Proteus mirabilis slmA, Nucleoid occlusion factor SlmA

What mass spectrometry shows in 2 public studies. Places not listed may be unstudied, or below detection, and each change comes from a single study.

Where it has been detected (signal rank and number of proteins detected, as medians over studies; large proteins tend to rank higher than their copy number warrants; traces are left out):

• cultured cells | no. 1100 of 1700 (1 study)
• biofilm (Proteus mirabilis with Escherichia coli) | no. 2300 of 5300 (1 study)
• biofilm (Proteus mirabilis with Enterococcus faecalis) | no. 2400 of 5000 (1 study)
• biofilm (Proteus mirabilis with Escherichia coli with Enterococcus faecalis) | no. 2600 of 5700 (1 study)